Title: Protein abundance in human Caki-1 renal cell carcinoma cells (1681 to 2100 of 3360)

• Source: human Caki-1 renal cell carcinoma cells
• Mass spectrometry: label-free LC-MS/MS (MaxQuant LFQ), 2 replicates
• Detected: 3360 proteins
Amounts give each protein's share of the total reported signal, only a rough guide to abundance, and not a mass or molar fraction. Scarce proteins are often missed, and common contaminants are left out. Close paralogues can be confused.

Lysosomal protective protein (CTSA): 36 ppm; U3 small nucleolar RNA-associated protein 14 homolog A (UTP14A/UTP14C): 36 ppm; Protein FAM3C (FAM3C): 36 ppm; Diablo IAP-binding mitochondrial protein (DIABLO): 36 ppm; Fermitin family homolog 2 (FERMT2): 36 ppm; Synaptosomal-associated protein 23 (SNAP23): 36 ppm; Ras-related protein Rab-3B (RAB3B): 36 ppm; C-terminal-binding protein 1 (CTBP1): 36 ppm; ER membrane protein complex subunit 2 (EMC2): 36 ppm; Lysosome-associated membrane glycoprotein 2 (LAMP2): 36 ppm; COP9 signalosome complex subunit 5 (COPS5): 36 ppm; Nuclear pore complex protein Nup214 (NUP214): 36 ppm; RNA-binding protein NOB1 (NOB1): 36 ppm; Methionine synthase (MTR): 36 ppm; NAD(P) transhydrogenase, mitochondrial (NNT): 36 ppm; Sepiapterin reductase (SPR): 36 ppm; Ragulator complex protein LAMTOR1 (LAMTOR1): 36 ppm; Transmembrane 9 superfamily member 4 (TM9SF4): 36 ppm; Regulation of nuclear pre-mRNA domain-containing protein 1B (RPRD1B): 36 ppm; Prolyl 3-hydroxylase OGFOD1 (OGFOD1): 36 ppm; Multiple coagulation factor deficiency protein 2 (MCFD2): 36 ppm; Nucleolar protein 16 (NOP16): 36 ppm; Protein BUD31 homolog (BUD31): 36 ppm; CD109 antigen (CD109): 36 ppm; SPATS2-like protein (SPATS2L): 36 ppm; Pre-mRNA 3'-end-processing factor FIP1 (FIP1L1): 36 ppm.
GRB10-interacting GYF protein 2 (GIGYF2): 36 ppm; Syntaxin-7 (STX7): 36 ppm; Rab3 GTPase-activating protein catalytic subunit (RAB3GAP1): 36 ppm; Pumilio homolog 3 (PUM3): 35 ppm; Ras-related protein Rab-13 (RAB13/RAB15/RAB3C): 35 ppm; Dynactin subunit 4 (DCTN4): 35 ppm; UDP-glucuronic acid decarboxylase 1 (UXS1): 35 ppm; Flotillin-1 (FLOT1): 35 ppm; E3 ubiquitin-protein ligase UHRF1 (UHRF1): 35 ppm; Protein LSM14 homolog A (LSM14A): 35 ppm; Integrin beta-3 (ITGB3): 35 ppm; Neudesin (NENF): 35 ppm; Mitochondrial import inner membrane translocase subunit Tim9 (TIMM9): 35 ppm; Transcription factor p65 (RELA): 35 ppm; Importin subunit alpha-5 (KPNA1): 35 ppm; Zinc finger Ran-binding domain-containing protein 2 (ZRANB2): 35 ppm; Prefoldin subunit 4 (PFDN4): 35 ppm; Phosphoribosyl pyrophosphate synthase-associated protein 1 (PRPSAP1): 35 ppm; Notchless protein homolog 1 (NLE1): 35 ppm; Very-long-chain 3-oxoacyl-CoA reductase (HSD17B12): 34 ppm; Polynucleotide 5'-hydroxyl-kinase NOL9 (NOL9): 34 ppm; Serine/threonine-protein kinase WNK1 (WNK1/WNK4): 34 ppm; Ubiquitin-conjugating enzyme E2 A (UBE2A): 34 ppm; Calcium uniporter protein, mitochondrial (MCU): 34 ppm; Mitochondrial glutamate carrier 1 (SLC25A22/SLC25A18): 34 ppm; Apoptosis regulator BAX (BAX): 34 ppm.
E3 ubiquitin-protein ligase HECTD1 (HECTD1): 34 ppm; Exosome complex component RRP42 (EXOSC7): 34 ppm; Beta-catenin-like protein 1 (CTNNBL1): 34 ppm; Replication factor C subunit 4 (RFC4): 34 ppm; Peptidyl-prolyl cis-trans isomerase FKBP5 (FKBP5): 34 ppm; Stromal interaction molecule 1 (STIM1): 34 ppm; Leucine zipper protein 1 (LUZP1): 34 ppm; Enoyl-CoA delta isomerase 1, mitochondrial (ECI1): 34 ppm; V-type proton ATPase subunit E 1 (ATP6V1E1/ATP6V1E2): 34 ppm; TIP41-like protein (TIPRL): 34 ppm; Tyrosine-protein kinase receptor UFO (AXL): 34 ppm; Coronin-7 (CORO7/PAM16): 34 ppm; Coiled-coil-helix-coiled-coil-helix domain-containing protein 5 (CHCHD5): 34 ppm; V-type proton ATPase subunit G 1 (ATP6V1G1/ATP6V1G2): 34 ppm; WD repeat-containing protein 75 (WDR75): 34 ppm; tRNA methyltransferase 10 homolog C (TRMT10C): 33 ppm; 3-mercaptopyruvate sulfurtransferase (MPST): 33 ppm; Large ribosomal subunit protein mL39 (MRPL39): 33 ppm; Ubiquitin-conjugating enzyme E2 Z (UBE2Z): 33 ppm; Protein LYRIC (MTDH): 33 ppm; UBX domain-containing protein 1 (UBXN1): 33 ppm; U4/U6 small nuclear ribonucleoprotein Prp31 (PRPF31): 33 ppm; Collagen alpha-1(XII) chain (COL12A1): 33 ppm, found in 1 of 2; CAAX prenyl protease 1 homolog (ZMPSTE24): 33 ppm; U4/U6 small nuclear ribonucleoprotein Prp3 (PRPF3): 33 ppm; ATP synthase F(0) complex subunit k, mitochondrial (ATP5MK): 33 ppm.
Oxysterol-binding protein 1 (OSBP/OSBP2): 33 ppm; Prostaglandin reductase 1 (PTGR1): 33 ppm; NADH dehydrogenase [ubiquinone] 1 alpha subcomplex subunit 8 (NDUFA8): 33 ppm; Reticulon-3 (RTN3): 33 ppm; Exportin-7 (XPO7): 33 ppm; THO complex subunit 2 (THOC2): 33 ppm; Large ribosomal subunit protein mL43 (MRPL43): 33 ppm; Vesicle-associated membrane protein 7 (VAMP7): 33 ppm; Serine/threonine-protein phosphatase CPPED1 (CPPED1): 32 ppm; Ubiquitin carboxyl-terminal hydrolase 47 (USP47): 32 ppm; HLA class I histocompatibility antigen, B alpha chain (HLA-B): 32 ppm; Hexokinase-2 (HK2/HK3): 32 ppm; MTOR-associated protein MEAK7 (MEAK7): 32 ppm; Galactokinase (GALK1): 32 ppm; Protein phosphatase 3 catalytic subunit alpha (PPP3CA/PPP3CC): 32 ppm; Transcriptional repressor p66-beta (GATAD2B): 32 ppm; Nucleoporin SEH1 (SEH1L): 32 ppm; FAST kinase domain-containing protein 4 (TBRG4): 32 ppm; Ras-related protein Ral-A (RALA): 32 ppm; Phospholipase A-2-activating protein (PLAA): 32 ppm; Polypyrimidine tract-binding protein 3 (PTBP3): 32 ppm; Transcription and mRNA export factor ENY2 (ENY2): 32 ppm; Targeting protein for Xklp2 (TPX2): 32 ppm; TBC1 domain family member 15 (TBC1D15): 32 ppm; NHL repeat-containing protein 2 (NHLRC2): 32 ppm; Protein LSM12 (LSM12): 32 ppm.
Amyloid beta precursor like protein 2 (APLP2): 32 ppm; Ubiquitin-associated protein 2 (UBAP2): 32 ppm; Zinc finger protein ubi-d4 (DPF2/DPF1/DPF3/…): 31 ppm; Serum paraoxonase/arylesterase 2 (PON2): 31 ppm; Nucleobindin-1 (NUCB1): 31 ppm; Nucleolar protein 11 (NOL11): 31 ppm; E3 ubiquitin-protein ligase TRIP12 (TRIP12): 31 ppm; Dynactin subunit 3 (DCTN3): 31 ppm; WD repeat-containing protein 36 (WDR36): 31 ppm; Tyrosine-protein kinase Yes (YES1/FYN/LCK/…): 31 ppm; AP-3 complex subunit mu-1 (AP3M1/AP3M2): 31 ppm; NPC intracellular cholesterol transporter 1 (NPC1): 31 ppm; Hepatocyte growth factor-regulated tyrosine kinase substrate (HGS): 31 ppm; NF-kappa-B-repressing factor (NKRF): 31 ppm; Cytochrome b-c1 complex subunit Rieske, mitochondrial (UQCRFS1/UQCRFS1P1): 31 ppm; Mitogen-activated protein kinase kinase kinase kinase 4 (MAP4K4): 31 ppm; Sorting nexin-5 (SNX5): 31 ppm; Replication termination factor 2 (RTF2): 31 ppm; Branched-chain-amino-acid aminotransferase, mitochondrial (BCAT2): 31 ppm; Pre-mRNA-splicing factor ATP-dependent RNA helicase DHX16 (DHX16): 31 ppm; NADH dehydrogenase [ubiquinone] flavoprotein 2, mitochondrial (NDUFV2): 31 ppm; Ubiquitin-conjugating enzyme E2 T (UBE2T): 31 ppm; Pre-mRNA-splicing factor RBM22 (RBM22): 31 ppm; L-aminoadipate-semialdehyde dehydrogenase-phosphopantetheinyl transferase (AASDHPPT): 31 ppm; Cytochrome c (CYCS): 31 ppm; ER membrane protein complex subunit 8 (EMC8): 31 ppm.
V-type proton ATPase subunit d 1 (ATP6V0D1): 30 ppm; Serine/threonine-protein phosphatase PP1-gamma catalytic subunit (PPP1CC): 30 ppm; Chromatin target of PRMT1 protein (CHTOP): 30 ppm; Alanyl-tRNA editing protein Aarsd1 (AARSD1): 30 ppm; Coilin (COIL): 30 ppm; Tumor necrosis factor receptor superfamily member 6 (FAS): 30 ppm; MARCKS-related protein (MARCKSL1): 30 ppm; Hepatocyte growth factor receptor (MET): 30 ppm; Peptidyl-prolyl cis-trans isomerase FKBP9 (FKBP9/FKBP9P1): 30 ppm; Glycogen phosphorylase, liver form (PYGL): 30 ppm; cAMP-dependent protein kinase type II-alpha regulatory subunit (PRKAR2A): 30 ppm; Transmembrane protein 214 (TMEM214): 30 ppm; Adipose-secreted signaling protein (ADISSP): 30 ppm; E3 ubiquitin-protein ligase RNF114 (RNF114): 30 ppm; Putative lipid scramblase CLPTM1 (CLPTM1): 30 ppm; Cytoplasmic dynein 1 light intermediate chain 2 (DYNC1LI2): 29 ppm; Unconventional myosin-Ie (MYO1E/MYO1F): 29 ppm; Large ribosomal subunit protein mL37 (MRPL37): 29 ppm; Protein BRICK1 (BRK1): 29 ppm; Membrane-associated progesterone receptor component 2 (PGRMC2): 29 ppm; Nuclear pore complex protein Nup160 (NUP160): 29 ppm; N-acetyl-D-glucosamine kinase (NAGK): 29 ppm; NADP-dependent malic enzyme (ME1): 29 ppm; E3 ubiquitin-protein ligase Itchy homolog (ITCH/WWP1/WWP2): 29 ppm; RNA-binding protein with multiple splicing (RBPMS): 29 ppm; Poliovirus receptor (PVR): 29 ppm.
Probable E3 ubiquitin-protein ligase HERC4 (HERC4): 29 ppm; NADH dehydrogenase [ubiquinone] iron-sulfur protein 2, mitochondrial (NDUFS2): 29 ppm; ELKS/Rab6-interacting/CAST family member 1 (ERC1/ERC2): 29 ppm; Microtubule cross-linking factor 1 (MTCL1/MTCL3): 29 ppm; ATP synthase subunit epsilon-like protein, mitochondrial (ATP5F1EP2/ATP5F1E): 29 ppm; Ethylmalonyl-CoA decarboxylase (ECHDC1): 29 ppm; Nuclear RNA export factor 1 (NXF1): 29 ppm; DnaJ homolog subfamily C member 3 (DNAJC3): 29 ppm; Polymerase delta-interacting protein 2 (POLDIP2): 29 ppm; Protein NOXP20 (FAM114A1): 29 ppm; Ubiquitin-like-conjugating enzyme ATG3 (ATG3): 29 ppm; Inverted formin-2 (INF2): 29 ppm; ADP-ribosylation factor GTPase-activating protein 1 (ARFGAP1): 29 ppm; FAS-associated factor 2 (FAF2): 29 ppm; Acylglycerol kinase, mitochondrial (AGK): 29 ppm; Brefeldin A-inhibited guanine nucleotide-exchange protein 1 (ARFGEF1): 29 ppm; Insulin-like growth factor-binding protein 7 (IGFBP7): 29 ppm; CCAAT/enhancer-binding protein zeta (CEBPZ): 29 ppm; Translation initiation factor eIF2 assembly protein (CDC123): 29 ppm; MORF4 family-associated protein 1 (MRFAP1/MRFAP1L1): 29 ppm; Ribosomal protein uL30-like (RPL7L1): 29 ppm; Phosphatidylinositol 5-phosphate 4-kinase type-2 gamma (PIP4K2C): 29 ppm; U3 small nucleolar RNA-interacting protein 2 (RRP9): 29 ppm; Zinc finger protein-like 1 (ZFPL1): 29 ppm; Ubiquitin-like modifier-activating enzyme 5 (UBA5): 29 ppm; Signal transducing adapter molecule 1 (STAM): 29 ppm.
Exosome complex component CSL4 (EXOSC1): 29 ppm; NADH dehydrogenase [ubiquinone] iron-sulfur protein 6, mitochondrial (NDUFS6): 29 ppm; Non-histone chromosomal protein HMG-14 (HMGN1): 28 ppm; Activity-dependent neuroprotector homeobox protein (ADNP): 28 ppm; Probable ATP-dependent RNA helicase DDX49 (DDX49): 28 ppm, found in 1 of 2; Cystatin-B (CSTB): 28 ppm, found in 1 of 2; DNA repair protein RAD50 (RAD50): 28 ppm; Flotillin-2 (FLOT2): 28 ppm; Coiled-coil domain-containing protein 50 (CCDC50): 28 ppm; N-terminal Xaa-Pro-Lys N-methyltransferase 1 (NTMT1): 28 ppm; Partitioning defective 3 homolog (PARD3): 28 ppm; Actin nucleation-promoting factor WASL (WASL): 28 ppm; BRO1 domain-containing protein BROX (BROX): 28 ppm; Transmembrane protein 263 (TMEM263): 28 ppm, found in 1 of 2; Protein LLP homolog (LLPH): 28 ppm; Urokinase-type plasminogen activator (PLAU): 28 ppm; CD2 antigen cytoplasmic tail-binding protein 2 (CD2BP2): 28 ppm; 2',5'-phosphodiesterase 12 (PDE12): 28 ppm; Charged multivesicular body protein 5 (CHMP5): 28 ppm; Large ribosomal subunit protein mL53 (MRPL53): 28 ppm; NADH dehydrogenase [ubiquinone] flavoprotein 1, mitochondrial (NDUFV1): 28 ppm; Rab3 GTPase-activating protein non-catalytic subunit (RAB3GAP2): 28 ppm; Dolichyl-diphosphooligosaccharide--protein glycosyltransferase subunit STT3B (STT3B): 28 ppm; Charged multivesicular body protein 1a (CHMP1A): 28 ppm; Protein arginine N-methyltransferase 3 (PRMT3): 28 ppm; Isocitrate dehydrogenase [NAD] subunit gamma, mitochondrial (IDH3G): 28 ppm.
Telomerase RNA component interacting RNase (TRIR): 28 ppm; DNA dC->dU-editing enzyme APOBEC-3B (APOBEC3B/APOBEC3A): 28 ppm; Adaptin ear-binding coat-associated protein 2 (NECAP2): 28 ppm; Tyrosine-protein phosphatase non-receptor type 14 (PTPN14): 28 ppm; Guanylate kinase (GUK1): 28 ppm; Ras-related protein Rab-10 (RAB10): 28 ppm; Probable ribosome biogenesis protein RLP24 (RSL24D1): 27 ppm; Serine/threonine-protein phosphatase 4 catalytic subunit (PPP4C): 27 ppm; Mitochondrial intermembrane space import and assembly protein 40 (CHCHD4): 27 ppm; Protein S100-A4 (S100A4): 27 ppm; DNA-directed RNA polymerase II subunit RPB1 (POLR2A): 27 ppm; Dual specificity mitogen-activated protein kinase kinase 2 (MAP2K2): 27 ppm; NADH dehydrogenase [ubiquinone] 1 alpha subcomplex subunit 10, mitochondrial (NDUFA10): 27 ppm; DNA-directed RNA polymerase I subunit RPA1 (POLR1A): 27 ppm; Acyl-coenzyme A thioesterase 9, mitochondrial (ACOT9): 27 ppm; Replication factor C subunit 2 (RFC2): 27 ppm; Oxysterol-binding protein-related protein 8 (OSBPL8/OSBPL5): 27 ppm; Large ribosomal subunit protein mL46 (MRPL46): 27 ppm; Glycogen synthase kinase-3 beta (GSK3B): 27 ppm; N-myc-interactor (NMI): 27 ppm; Sorting and assembly machinery component 50 homolog (SAMM50): 27 ppm; Cytosolic purine 5'-nucleotidase (NT5C2): 27 ppm; Activating signal cointegrator 1 complex subunit 3 (ASCC3): 27 ppm; Dual specificity protein phosphatase 12 (DUSP12): 27 ppm; Trafficking protein particle complex subunit 3 (TRAPPC3): 27 ppm; PCNA-associated factor (PCLAF): 27 ppm.
Delta(14)-sterol reductase LBR (LBR): 27 ppm; Translation initiation factor eIF2B subunit gamma (EIF2B3): 27 ppm; Exosome complex component MTR3 (EXOSC6): 27 ppm; Protein tyrosine phosphatase type IVA 2 (PTP4A2): 27 ppm; PIH1 domain-containing protein 1 (PIH1D1): 27 ppm; OCIA domain-containing protein 2 (OCIAD2): 27 ppm; Cytochrome c oxidase assembly factor 6 homolog (COA6): 27 ppm; Golgi integral membrane protein 4 (GOLIM4): 26 ppm; Cohesin subunit SA-2 (STAG2/STAG3/STAG1): 26 ppm; Large ribosomal subunit protein uL13m (MRPL13): 26 ppm; NADH dehydrogenase [ubiquinone] 1 alpha subcomplex subunit 9, mitochondrial (NDUFA9): 26 ppm; Deoxycytidine kinase (DCK): 26 ppm; Retinoic acid-induced protein 3 (GPRC5A): 26 ppm; Phosducin-like protein 3 (PDCL3): 26 ppm; Matrix-remodeling-associated protein 7 (MXRA7): 26 ppm; Signal recognition particle subunit SRP54 (SRP54): 26 ppm; Large subunit GTPase 1 homolog (LSG1): 26 ppm; Mitotic checkpoint serine/threonine-protein kinase BUB1 (BUB1): 26 ppm; SWI/SNF complex subunit SMARCC2 (SMARCC2): 26 ppm; Probable ATP-dependent RNA helicase DDX56 (DDX56): 26 ppm; Huntingtin-interacting protein K (HYPK): 26 ppm; Lymphoid-specific helicase (HELLS): 26 ppm; Serine/arginine-rich splicing factor 10 (SRSF10/SRSF12): 26 ppm; DNA-directed RNA polymerase II subunit RPB3 (POLR2C): 26 ppm; ATP-dependent RNA helicase DHX30 (DHX30): 26 ppm; Tetratricopeptide repeat protein 27 (TTC27): 26 ppm.
Calcium/calmodulin-dependent protein kinase type II subunit delta (CAMK2D): 26 ppm; Kynurenine--oxoglutarate transaminase 3 (KYAT3): 26 ppm; Importin subunit alpha-7 (KPNA6/KPNA5): 26 ppm; Pre-mRNA-splicing factor SPF27 (BCAS2): 26 ppm; Dimethyladenosine transferase 2, mitochondrial (TFB2M): 26 ppm; ATP-dependent Clp protease proteolytic subunit, mitochondrial (CLPP): 26 ppm; Large ribosomal subunit protein uL3m (MRPL3): 25 ppm; Ubiquitin carboxyl-terminal hydrolase 9X (USP9X/USP9Y): 25 ppm; Opioid growth factor receptor (OGFR): 25 ppm; 2',3'-cyclic-nucleotide 3'-phosphodiesterase (CNP): 25 ppm; Probable ATP-dependent RNA helicase DDX20 (DDX20): 25 ppm; Protein-lysine N-trimethyltransferase SMYD5 (SMYD5): 25 ppm; NAD-dependent malic enzyme, mitochondrial (ME2): 25 ppm; Gamma-adducin (ADD3): 25 ppm; Gamma-aminobutyric acid receptor-associated protein-like 2 (GABARAPL2): 25 ppm; Protein disulfide-isomerase TMX3 (TMX3): 25 ppm; Histone deacetylase complex subunit SAP18 (SAP18): 25 ppm; Microfibrillar-associated protein 1 (MFAP1): 25 ppm; Hepatoma-derived growth factor-related protein 2 (HDGFL2): 25 ppm; Syntaxin-binding protein 3 (STXBP3): 25 ppm; Serine/threonine-protein phosphatase 6 regulatory subunit 1 (PPP6R1): 25 ppm; Serine/threonine-protein phosphatase 2A activator (PTPA): 25 ppm; Disks large homolog 1 (DLG1/DLG2): 25 ppm; Histone chaperone ASF1B (ASF1B): 25 ppm; Small ribosomal subunit protein uS9m (MRPS9): 25 ppm; Mitogen-activated protein kinase 14 (MAPK14): 25 ppm.
Syndecan-2 (SDC2): 25 ppm; General transcription factor 3C polypeptide 1 (GTF3C1): 25 ppm; Saccharopine dehydrogenase-like oxidoreductase (SCCPDH): 25 ppm; 3-beta-hydroxysteroid-Delta(8),Delta(7)-isomerase (EBP): 25 ppm; RNA-binding protein PNO1 (PNO1): 25 ppm; Ras GTPase-activating protein nGAP (RASAL2/DAB2IP): 25 ppm; E3 ubiquitin-protein ligase RING2 (RNF2): 25 ppm; Serine/threonine-protein phosphatase 4 regulatory subunit 1 (PPP4R1): 25 ppm; Receptor expression-enhancing protein 5 (REEP5): 25 ppm; Phostensin (PPP1R18): 25 ppm; AP-1 complex subunit sigma-1A (AP1S1): 25 ppm; Rho GTPase-activating protein 29 (ARHGAP29): 25 ppm; Small ribosomal subunit protein mS27 (MRPS27): 25 ppm; Enolase-phosphatase E1 (ENOPH1): 25 ppm; CD9 antigen (CD9): 25 ppm; Nuclear pore glycoprotein p62 (NUP62): 25 ppm; U3 small nucleolar RNA-associated protein 4 homolog (UTP4): 25 ppm; Kanadaptin (SLC4A1AP): 25 ppm; Protein disulfide-isomerase A5 (PDIA5): 25 ppm; Ribonuclease T2 (RNASET2): 24 ppm; NudC domain-containing protein 2 (NUDCD2): 24 ppm; Cell division cycle protein 20 homolog (CDC20): 24 ppm; ATP-dependent clpX-like chaperone, mitochondrial (CLPX): 24 ppm; Chromosome-associated kinesin KIF4A (KIF4A/KIF4B): 24 ppm; Phosphatidylinositol-binding clathrin assembly protein (PICALM): 24 ppm; Amyloid-beta precursor protein (APP): 24 ppm.
Arfaptin-1 (ARFIP1): 24 ppm; ADP-dependent glucokinase (ADPGK): 24 ppm; SWI/SNF-related matrix-associated actin-dependent regulator of chromatin subfamily E member 1 (SMARCE1): 24 ppm; E3 ubiquitin-protein ligase makorin-2 (MKRN2): 24 ppm; Peptidyl-prolyl cis-trans isomerase NIMA-interacting 4 (PIN4): 24 ppm; Mannosyl-oligosaccharide glucosidase (MOGS): 24 ppm; AMP deaminase 2 (AMPD2): 24 ppm; Procollagen-lysine,2-oxoglutarate 5-dioxygenase 2 (PLOD2): 24 ppm; tRNA (guanine(6)-N(2))-methyltransferase THUMP3 (THUMPD3): 24 ppm; Very-long-chain (3R)-3-hydroxyacyl-CoA dehydratase 3 (HACD3): 24 ppm; Signal peptidase complex subunit 1 (SPCS1): 24 ppm; Lysosomal alpha-mannosidase (MAN2B1): 24 ppm; DNA polymerase alpha catalytic subunit (POLA1): 24 ppm, found in 1 of 2; Large ribosomal subunit protein bL19m (MRPL19): 24 ppm; ATP-binding cassette sub-family F member 3 (ABCF3): 24 ppm; Cathepsin Z (CTSZ): 24 ppm, found in 1 of 2; Cytochrome b-245 light chain (CYBA): 24 ppm; Cancer-related nucleoside-triphosphatase (NTPCR): 24 ppm; Translocating chain-associated membrane protein 1 (TRAM1): 24 ppm; Nucleoporin NUP188 (NUP188): 24 ppm; Ras-related protein Rab-1A (RAB1A): 24 ppm, found in 1 of 2; Large ribosomal subunit protein mL45 (MRPL45): 24 ppm; Membrane-bound acylglycerophosphatidylinositol O-acyltransferase MBOAT7 (MBOAT7): 24 ppm; Ankyrin repeat domain-containing protein 17 (ANKRD17): 24 ppm; Signal peptidase complex subunit 3 (SPCS3): 24 ppm, found in 1 of 2; Gasdermin-E (GSDME): 24 ppm.
Ribosome biogenesis protein NOP53 (NOP53): 24 ppm; LIM and cysteine-rich domains protein 1 (LMCD1): 24 ppm; Zinc finger CCCH-type antiviral protein 1-like (ZC3HAV1L): 24 ppm; Damage-control phosphatase ARMT1 (ARMT1): 24 ppm; COMM domain-containing protein 3 (COMMD3): 24 ppm; Integrin alpha-5 (ITGA5): 24 ppm; Nuclear ubiquitous casein and cyclin-dependent kinase substrate 1 (NUCKS1): 23 ppm; BOS complex subunit NCLN (NCLN): 23 ppm; Ribosomal RNA-processing protein 8 (RRP8): 23 ppm; Nonsense-mediated mRNA decay factor SMG9 (SMG9): 23 ppm; Large ribosomal subunit protein uL4m (MRPL4): 23 ppm; Nuclear receptor-binding protein (NRBP1): 23 ppm; N(G),N(G)-dimethylarginine dimethylaminohydrolase 1 (DDAH1): 23 ppm; Costars family protein ABRACL (ABRACL): 23 ppm, found in 1 of 2; Caspase-3 (CASP3): 23 ppm; Proteasome maturation protein (POMP): 23 ppm; Ribosomal protein eS27-like (RPS27L): 23 ppm, found in 1 of 2; Very long chain fatty acid elongase 5 (ELOVL5): 23 ppm; RRP15-like protein (RRP15): 23 ppm; 5'-deoxynucleotidase HDDC2 (HDDC2): 23 ppm; DDB1- and CUL4-associated factor 13 (DCAF13): 23 ppm; tRNA (adenine(58)-N(1))-methyltransferase non-catalytic subunit TRM6 (TRMT6): 23 ppm; RNA-binding motif, single-stranded-interacting protein 1 (RBMS1/RBMS3): 23 ppm; U3 small nucleolar RNA-associated protein NOL7 (NOL7): 23 ppm; Dual specificity protein phosphatase 23 (DUSP23): 23 ppm; Interferon regulatory factor 2-binding protein 2 (IRF2BP2): 23 ppm.
Protein HTATIP2 (HTATIP2): 23 ppm; NADH dehydrogenase [ubiquinone] 1 beta subcomplex subunit 9 (NDUFB9): 23 ppm, found in 1 of 2; Catenin beta-1 (CTNNB1): 23 ppm; Nucleobindin-2 (NUCB2): 23 ppm; Metaxin-2 (MTX2): 23 ppm; FH1/FH2 domain-containing protein 1 (FHOD1): 23 ppm; Pre-mRNA-splicing factor SYF1 (XAB2): 23 ppm; Nucleolar complex protein 4 homolog (NOC4L): 23 ppm; Discoidin, CUB and LCCL domain-containing protein 2 (DCBLD2): 23 ppm; Adenosine 3'-phospho 5'-phosphosulfate transporter 1 (SLC35B2): 23 ppm; DNA-directed RNA polymerase I subunit RPA34 (POLR1G): 23 ppm; Bifunctional arginine demethylase and lysyl-hydroxylase JMJD6 (JMJD6): 23 ppm; Ferritin light chain (FTL): 23 ppm; Oxysterol-binding protein-related protein 9 (OSBPL9): 22 ppm; Disintegrin and metalloproteinase domain-containing protein 9 (ADAM9): 22 ppm; PITH domain-containing protein 1 (PITHD1): 22 ppm; Aspartate--tRNA ligase, mitochondrial (DARS2): 22 ppm; U6 snRNA-associated Sm-like protein LSm6 (LSM6): 22 ppm, found in 1 of 2; Gamma-soluble NSF attachment protein (NAPG): 22 ppm; Ribosome biogenesis protein NSA2 homolog (NSA2): 22 ppm; NADPH:adrenodoxin oxidoreductase, mitochondrial (FDXR): 22 ppm; Synaptogyrin-2 (SYNGR2): 22 ppm; ADP-ribosylation factor 5 (ARF5): 22 ppm; Negative elongation factor E (NELFE): 22 ppm; Ubiquitin-conjugating enzyme E2 H (UBE2H): 22 ppm; Nuclear pore complex protein Nup88 (NUP88): 22 ppm.
Negative elongation factor A (NELFA): 22 ppm; Cytochrome c oxidase subunit 7A2, mitochondrial (COX7A2): 22 ppm, found in 1 of 2; Calcineurin subunit B type 1 (PPP3R1): 22 ppm; WD repeat-containing protein 18 (WDR18): 22 ppm; Peroxisomal biogenesis factor 19 (PEX19): 22 ppm; Protein HGH1 homolog (HGH1): 22 ppm; Arfaptin-2 (ARFIP2): 22 ppm; Methylated-DNA--protein-cysteine methyltransferase (MGMT): 22 ppm; Caspase-8 (CASP8): 22 ppm; Signal recognition particle receptor subunit alpha (SRPRA): 22 ppm; Casein kinase I isoform alpha (CSNK1A1/CSNK1A1L): 22 ppm; DnaJ homolog subfamily C member 11 (DNAJC11): 22 ppm; Histone H1.10 (H1-10): 22 ppm; Receptor-type tyrosine-protein phosphatase eta (PTPRJ): 22 ppm; U3 small nucleolar RNA-associated protein 15 homolog (UTP15): 22 ppm; Succinate--CoA ligase [ADP-forming] subunit beta, mitochondrial (SUCLA2): 22 ppm; Cleavage stimulation factor subunit 2 (CSTF2): 22 ppm; Coiled-coil domain-containing protein 86 (CCDC86): 22 ppm; Raftlin (RFTN1): 22 ppm; Hydroxymethylglutaryl-CoA synthase, cytoplasmic (HMGCS1/HMGCS2): 22 ppm; Sideroflexin-3 (SFXN3): 22 ppm; Phosphoribosyltransferase domain-containing protein 1 (PRTFDC1): 22 ppm; WASH complex subunit 2A (WASHC2A): 22 ppm; Replication factor C subunit 3 (RFC3): 22 ppm; Isochorismatase domain-containing protein 1 (ISOC1): 21 ppm; YLP motif-containing protein 1 (YLPM1): 21 ppm.
Deoxyhypusine hydroxylase (DOHH): 21 ppm; Vacuolar protein sorting-associated protein 28 homolog (VPS28): 21 ppm; Plexin-B2 (PLXNB2/PLXNC1): 21 ppm; Dolichol-phosphate mannosyltransferase subunit 1 (DPM1): 21 ppm.